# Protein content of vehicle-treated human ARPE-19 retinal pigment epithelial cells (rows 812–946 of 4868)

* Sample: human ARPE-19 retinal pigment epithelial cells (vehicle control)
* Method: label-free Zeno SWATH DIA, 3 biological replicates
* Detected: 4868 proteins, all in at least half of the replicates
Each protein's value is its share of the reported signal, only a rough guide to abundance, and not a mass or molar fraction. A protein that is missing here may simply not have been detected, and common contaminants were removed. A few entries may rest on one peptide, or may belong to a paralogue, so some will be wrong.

{"rank": 812, "gene": "RUVBL2", "protein_name": "RuvB-like 2", "abundance (%)": 0.018}
{"rank": 813, "gene": "ALDH1A2", "protein_name": "Retinal dehydrogenase 2", "abundance (%)": 0.018}
{"rank": 814, "gene": "AKR7A2", "protein_name": "Aflatoxin B1 aldehyde reductase member 2", "abundance (%)": 0.018}
{"rank": 815, "gene": "PSMD11", "protein_name": "26S proteasome non-ATPase regulatory subunit 11", "abundance (%)": 0.018}
{"rank": 816, "gene": "EIF4A3", "protein_name": "Eukaryotic initiation factor 4A-III", "abundance (%)": 0.018}
{"rank": 817, "gene": "UFD1", "protein_name": "Ubiquitin recognition factor in ER-associated degradation protein 1", "abundance (%)": 0.018}
{"rank": 818, "gene": "MATR3", "protein_name": "Matrin-3", "abundance (%)": 0.018}
{"rank": 819, "gene": "ARL8B", "protein_name": "ADP-ribosylation factor-like protein 8B", "abundance (%)": 0.018}
{"rank": 820, "gene": "PSME3", "protein_name": "Proteasome activator complex subunit 3", "abundance (%)": 0.018}
{"rank": 821, "gene": "DNAJB11", "protein_name": "DnaJ homolog subfamily B member 11", "abundance (%)": 0.018}
{"rank": 822, "gene": "MAP2K2", "protein_name": "Dual specificity mitogen-activated protein kinase kinase 2", "abundance (%)": 0.018}
{"rank": 823, "gene": "EWSR1", "protein_name": "RNA-binding protein EWS", "abundance (%)": 0.017}
{"rank": 824, "gene": "SF3B1", "protein_name": "Splicing factor 3B subunit 1", "abundance (%)": 0.017}
{"rank": 825, "gene": "SYPL1", "protein_name": "Synaptophysin-like protein 1", "abundance (%)": 0.017}
{"rank": 826, "gene": "ORC3", "protein_name": "Origin recognition complex subunit 3", "abundance (%)": 0.017}
{"rank": 827, "gene": "DNAJC8", "protein_name": "DnaJ homolog subfamily C member 8", "abundance (%)": 0.017}
{"rank": 828, "gene": "GDI1", "protein_name": "Rab GDP dissociation inhibitor alpha", "abundance (%)": 0.017}
{"rank": 829, "gene": "HDAC2", "protein_name": "Histone deacetylase 2", "abundance (%)": 0.017}
{"rank": 830, "gene": "PODXL", "protein_name": "Podocalyxin", "abundance (%)": 0.017}
{"rank": 831, "gene": "TGFB1I1", "protein_name": "Transforming growth factor beta-1-induced transcript 1 protein", "abundance (%)": 0.017}
{"rank": 832, "gene": "CORO1B", "protein_name": "Coronin-1B", "abundance (%)": 0.017}
{"rank": 833, "gene": "USP4", "protein_name": "Ubiquitin carboxyl-terminal hydrolase 4", "abundance (%)": 0.017}
{"rank": 834, "gene": "FKBP4", "protein_name": "Peptidyl-prolyl cis-trans isomerase FKBP4", "abundance (%)": 0.017}
{"rank": 835, "gene": "ARL3", "protein_name": "ADP-ribosylation factor-like protein 3", "abundance (%)": 0.017}
{"rank": 836, "gene": "SEC31A", "protein_name": "Protein transport protein Sec31A", "abundance (%)": 0.017}
{"rank": 837, "gene": "XPO1", "protein_name": "Exportin-1", "abundance (%)": 0.017}
{"rank": 838, "gene": "GART", "protein_name": "Trifunctional purine biosynthetic protein adenosine-3", "abundance (%)": 0.017}
{"rank": 839, "gene": "CRTAP", "protein_name": "Cartilage-associated protein", "abundance (%)": 0.017}
{"rank": 840, "gene": "BLVRB", "protein_name": "Flavin reductase (NADPH)", "abundance (%)": 0.017}
{"rank": 841, "gene": "LGALS3BP", "protein_name": "Galectin-3-binding protein", "abundance (%)": 0.017}
{"rank": 842, "gene": "CTSL", "protein_name": "Procathepsin L", "abundance (%)": 0.017}
{"rank": 843, "gene": "DDX1", "protein_name": "ATP-dependent RNA helicase DDX1", "abundance (%)": 0.017}
{"rank": 844, "gene": "GGH", "protein_name": "Gamma-glutamyl hydrolase", "abundance (%)": 0.017}
{"rank": 845, "gene": "WBP2", "protein_name": "WW domain-binding protein 2", "abundance (%)": 0.017}
{"rank": 846, "gene": "ATP1B1", "protein_name": "Sodium/potassium-transporting ATPase subunit beta-1", "abundance (%)": 0.017}
{"rank": 847, "gene": "TBL1XR1", "protein_name": "F-box-like/WD repeat-containing protein TBL1XR1", "abundance (%)": 0.017}
{"rank": 848, "gene": "HK2", "protein_name": "Hexokinase-2", "abundance (%)": 0.017}
{"rank": 849, "gene": "ATP2A2", "protein_name": "Sarcoplasmic/endoplasmic reticulum calcium ATPase 2", "abundance (%)": 0.017}
{"rank": 850, "gene": "SKP1", "protein_name": "S-phase kinase-associated protein 1", "abundance (%)": 0.017}
{"rank": 851, "gene": "SBDS", "protein_name": "Ribosome maturation protein SBDS", "abundance (%)": 0.017}
{"rank": 852, "gene": "EIF3D", "protein_name": "Eukaryotic translation initiation factor 3 subunit D", "abundance (%)": 0.017}
{"rank": 853, "gene": "RAB2A", "protein_name": "Ras-related protein Rab-2A", "abundance (%)": 0.017}
{"rank": 854, "gene": "PSMD7", "protein_name": "26S proteasome non-ATPase regulatory subunit 7", "abundance (%)": 0.017}
{"rank": 855, "gene": "QARS1", "protein_name": "Glutamine--tRNA ligase", "abundance (%)": 0.017}
{"rank": 856, "gene": "RAB1A", "protein_name": "Ras-related protein Rab-1A", "abundance (%)": 0.017}
{"rank": 857, "gene": "PSMD12", "protein_name": "26S proteasome non-ATPase regulatory subunit 12", "abundance (%)": 0.017}
{"rank": 858, "gene": "HSD17B4", "protein_name": "Peroxisomal multifunctional enzyme type 2", "abundance (%)": 0.017}
{"rank": 859, "gene": "SNRNP200", "protein_name": "U5 small nuclear ribonucleoprotein 200 kDa helicase", "abundance (%)": 0.017}
{"rank": 860, "gene": "YARS1", "protein_name": "Tyrosine--tRNA ligase, cytoplasmic", "abundance (%)": 0.017}
{"rank": 861, "gene": "GLUD1", "protein_name": "Glutamate dehydrogenase 1, mitochondrial", "abundance (%)": 0.017}
{"rank": 862, "gene": "PFDN2", "protein_name": "Prefoldin subunit 2", "abundance (%)": 0.017}
{"rank": 863, "gene": "SEC11A", "protein_name": "Signal peptidase complex catalytic subunit SEC11A", "abundance (%)": 0.016}
{"rank": 864, "gene": "EIF3E", "protein_name": "Eukaryotic translation initiation factor 3 subunit E", "abundance (%)": 0.016}
{"rank": 865, "gene": "SF3B3", "protein_name": "Splicing factor 3B subunit 3", "abundance (%)": 0.016}
{"rank": 866, "gene": "GALNT2", "protein_name": "Polypeptide N-acetylgalactosaminyltransferase 2", "abundance (%)": 0.016}
{"rank": 867, "gene": "EHD2", "protein_name": "EH domain-containing protein 2", "abundance (%)": 0.016}
{"rank": 868, "gene": "PSMC6", "protein_name": "26S proteasome regulatory subunit 10B", "abundance (%)": 0.016}
{"rank": 869, "gene": "IMMT", "protein_name": "MICOS complex subunit MIC60", "abundance (%)": 0.016}
{"rank": 870, "gene": "FKBP9", "protein_name": "Peptidyl-prolyl cis-trans isomerase FKBP9", "abundance (%)": 0.016}
{"rank": 871, "gene": "ENO2", "protein_name": "Gamma-enolase", "abundance (%)": 0.016}
{"rank": 872, "gene": "PLBD2", "protein_name": "Putative phospholipase B-like 2", "abundance (%)": 0.016}
{"rank": 873, "gene": "Q56UQ5", "protein_name": "TPT1-like protein", "abundance (%)": 0.016}
{"rank": 874, "gene": "PPP3CA", "protein_name": "Protein phosphatase 3 catalytic subunit alpha", "abundance (%)": 0.016}
{"rank": 875, "gene": "EIF3K", "protein_name": "Eukaryotic translation initiation factor 3 subunit K", "abundance (%)": 0.016}
{"rank": 876, "gene": "RAB5C", "protein_name": "Ras-related protein Rab-5C", "abundance (%)": 0.016}
{"rank": 877, "gene": "EPS8L2", "protein_name": "Epidermal growth factor receptor kinase substrate 8-like protein 2", "abundance (%)": 0.016}
{"rank": 878, "gene": "NUCKS1", "protein_name": "Nuclear ubiquitous casein and cyclin-dependent kinase substrate 1", "abundance (%)": 0.016}
{"rank": 879, "gene": "RALA", "protein_name": "Ras-related protein Ral-A", "abundance (%)": 0.016}
{"rank": 880, "gene": "CRK", "protein_name": "Adapter molecule crk", "abundance (%)": 0.016}
{"rank": 881, "gene": "GLOD4", "protein_name": "Glyoxalase domain-containing protein 4", "abundance (%)": 0.016}
{"rank": 882, "gene": "BASP1", "protein_name": "Brain acid soluble protein 1", "abundance (%)": 0.016}
{"rank": 883, "gene": "ATP6V0C", "protein_name": "V-type proton ATPase 16 kDa proteolipid subunit c", "abundance (%)": 0.016}
{"rank": 884, "gene": "DBI", "protein_name": "Acyl-CoA-binding protein", "abundance (%)": 0.016}
{"rank": 885, "gene": "EDF1", "protein_name": "Endothelial differentiation-related factor 1", "abundance (%)": 0.016}
{"rank": 886, "gene": "AHSA1", "protein_name": "Activator of 90 kDa heat shock protein ATPase homolog 1", "abundance (%)": 0.016}
{"rank": 887, "gene": "PHPT1", "protein_name": "14 kDa phosphohistidine phosphatase", "abundance (%)": 0.016}
{"rank": 888, "gene": "FH", "protein_name": "Fumarate hydratase, mitochondrial", "abundance (%)": 0.016}
{"rank": 889, "gene": "NACA4P", "protein_name": "Putative nascent polypeptide-associated complex subunit alpha-like protein", "abundance (%)": 0.016}
{"rank": 890, "gene": "PDCD6", "protein_name": "Programmed cell death protein 6", "abundance (%)": 0.016}
{"rank": 891, "gene": "NEK7", "protein_name": "Serine/threonine-protein kinase Nek7", "abundance (%)": 0.016}
{"rank": 892, "gene": "FAM114A1", "protein_name": "Protein NOXP20", "abundance (%)": 0.016}
{"rank": 893, "gene": "WARS1", "protein_name": "Tryptophan--tRNA ligase, cytoplasmic", "abundance (%)": 0.016}
{"rank": 894, "gene": "SNX12", "protein_name": "Sorting nexin-12", "abundance (%)": 0.016}
{"rank": 895, "gene": "API5", "protein_name": "Apoptosis inhibitor 5", "abundance (%)": 0.016}
{"rank": 896, "gene": "NACA", "protein_name": "Nascent polypeptide-associated complex subunit alpha", "abundance (%)": 0.016}
{"rank": 897, "gene": "MDN1", "protein_name": "Midasin", "abundance (%)": 0.016}
{"rank": 898, "gene": "NUMA1", "protein_name": "Nuclear mitotic apparatus protein 1", "abundance (%)": 0.016}
{"rank": 899, "gene": "PSMB5", "protein_name": "Proteasome subunit beta type-5", "abundance (%)": 0.016}
{"rank": 900, "gene": "GNAI3", "protein_name": "Guanine nucleotide-binding protein G(i) subunit alpha-3", "abundance (%)": 0.016}
{"rank": 901, "gene": "PRPF6", "protein_name": "Pre-mRNA-processing factor 6", "abundance (%)": 0.016}
{"rank": 902, "gene": "PROCR", "protein_name": "Endothelial protein C receptor", "abundance (%)": 0.016}
{"rank": 903, "gene": "TMEM43", "protein_name": "Transmembrane protein 43", "abundance (%)": 0.016}
{"rank": 904, "gene": "DHCR7", "protein_name": "7-dehydrocholesterol reductase", "abundance (%)": 0.016}
{"rank": 905, "gene": "SAP18", "protein_name": "Histone deacetylase complex subunit SAP18", "abundance (%)": 0.016}
{"rank": 906, "gene": "CYFIP2", "protein_name": "Cytoplasmic FMR1-interacting protein 2", "abundance (%)": 0.016}
{"rank": 907, "gene": "GSPT1", "protein_name": "Eukaryotic peptide chain release factor GTP-binding subunit ERF3A", "abundance (%)": 0.016}
{"rank": 908, "gene": "MGST2", "protein_name": "Microsomal glutathione S-transferase 2", "abundance (%)": 0.016}
{"rank": 909, "gene": "CARS1", "protein_name": "Cysteine--tRNA ligase, cytoplasmic", "abundance (%)": 0.016}
{"rank": 910, "gene": "MACF1", "protein_name": "Microtubule-actin cross-linking factor 1, isoforms 1/2/3/4/5", "abundance (%)": 0.016}
{"rank": 911, "gene": "P4HA2", "protein_name": "Prolyl 4-hydroxylase subunit alpha-2", "abundance (%)": 0.016}
{"rank": 912, "gene": "HNRNPA0", "protein_name": "Heterogeneous nuclear ribonucleoprotein A0", "abundance (%)": 0.016}
{"rank": 913, "gene": "DECR1", "protein_name": "2,4-dienoyl-CoA reductase [(3E)-enoyl-CoA-producing], mitochondrial", "abundance (%)": 0.016}
{"rank": 914, "gene": "UBE2K", "protein_name": "Ubiquitin-conjugating enzyme E2 K", "abundance (%)": 0.015}
{"rank": 915, "gene": "LIMA1", "protein_name": "LIM domain and actin-binding protein 1", "abundance (%)": 0.015}
{"rank": 916, "gene": "SLC25A24", "protein_name": "Mitochondrial adenyl nucleotide antiporter SLC25A24", "abundance (%)": 0.015}
{"rank": 917, "gene": "CPNE3", "protein_name": "Copine-3", "abundance (%)": 0.015}
{"rank": 918, "gene": "OSTC", "protein_name": "Oligosaccharyltransferase complex subunit OSTC", "abundance (%)": 0.015}
{"rank": 919, "gene": "EIF3C", "protein_name": "Eukaryotic translation initiation factor 3 subunit C", "abundance (%)": 0.015}
{"rank": 920, "gene": "HNRNPUL1", "protein_name": "Heterogeneous nuclear ribonucleoprotein U-like protein 1", "abundance (%)": 0.015}
{"rank": 921, "gene": "LRP1", "protein_name": "Prolow-density lipoprotein receptor-related protein 1", "abundance (%)": 0.015}
{"rank": 922, "gene": "DHX15", "protein_name": "ATP-dependent RNA helicase DHX15", "abundance (%)": 0.015}
{"rank": 923, "gene": "VPS4A", "protein_name": "Vacuolar protein sorting-associated protein 4A", "abundance (%)": 0.015}
{"rank": 924, "gene": "COPE", "protein_name": "Coatomer subunit epsilon", "abundance (%)": 0.015}
{"rank": 925, "gene": "LARS1", "protein_name": "Leucine--tRNA ligase, cytoplasmic", "abundance (%)": 0.015}
{"rank": 926, "gene": "EHD3", "protein_name": "EH domain-containing protein 3", "abundance (%)": 0.015}
{"rank": 927, "gene": "AMDHD2", "protein_name": "N-acetylglucosamine-6-phosphate deacetylase", "abundance (%)": 0.015}
{"rank": 928, "gene": "PPP1CA", "protein_name": "Serine/threonine-protein phosphatase PP1-alpha catalytic subunit", "abundance (%)": 0.015}
{"rank": 929, "gene": "SRSF9", "protein_name": "Serine/arginine-rich splicing factor 9", "abundance (%)": 0.015}
{"rank": 930, "gene": "ATP6V1E1", "protein_name": "V-type proton ATPase subunit E 1", "abundance (%)": 0.015}
{"rank": 931, "gene": "TMED9", "protein_name": "Transmembrane emp24 domain-containing protein 9", "abundance (%)": 0.015}
{"rank": 932, "gene": "ARL1", "protein_name": "ADP-ribosylation factor-like protein 1", "abundance (%)": 0.015}
{"rank": 933, "gene": "ALDH1B1", "protein_name": "Aldehyde dehydrogenase X, mitochondrial", "abundance (%)": 0.015}
{"rank": 934, "gene": "MAP2K1", "protein_name": "Dual specificity mitogen-activated protein kinase kinase 1", "abundance (%)": 0.015}
{"rank": 935, "gene": "HSD17B10", "protein_name": "3-hydroxyacyl-CoA dehydrogenase type-2", "abundance (%)": 0.015}
{"rank": 936, "gene": "DDX3Y", "protein_name": "ATP-dependent RNA helicase DDX3Y", "abundance (%)": 0.015}
{"rank": 937, "gene": "UROD", "protein_name": "Uroporphyrinogen decarboxylase", "abundance (%)": 0.015}
{"rank": 938, "gene": "CACYBP", "protein_name": "Calcyclin-binding protein", "abundance (%)": 0.015}
{"rank": 939, "gene": "AK3", "protein_name": "GTP:AMP phosphotransferase AK3, mitochondrial", "abundance (%)": 0.015}
{"rank": 940, "gene": "BRPF1", "protein_name": "Peregrin", "abundance (%)": 0.015}
{"rank": 941, "gene": "TIA1", "protein_name": "Cytotoxic granule associated RNA binding protein TIA1", "abundance (%)": 0.015}
{"rank": 942, "gene": "FERMT2", "protein_name": "Fermitin family homolog 2", "abundance (%)": 0.015}
{"rank": 943, "gene": "PRMT1", "protein_name": "Protein arginine N-methyltransferase 1", "abundance (%)": 0.015}
{"rank": 944, "gene": "KTN1", "protein_name": "Kinectin", "abundance (%)": 0.015}
{"rank": 945, "gene": "GMFB", "protein_name": "Glia maturation factor beta", "abundance (%)": 0.015}
{"rank": 946, "gene": "ASPH", "protein_name": "Aspartyl/asparaginyl beta-hydroxylase", "abundance (%)": 0.015}